**Macaca fascicularis CLUH Clustered mitochondria protein homolog**

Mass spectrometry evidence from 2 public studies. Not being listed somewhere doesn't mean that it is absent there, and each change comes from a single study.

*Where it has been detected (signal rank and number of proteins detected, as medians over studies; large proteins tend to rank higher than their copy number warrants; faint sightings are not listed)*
- liver [no. 1700 of 4300 (1 study)]
- spinal cord [no. 2100 of 5200 (1 study)]
- cerebral cortex [no. 2600 of 5300 (1 study)]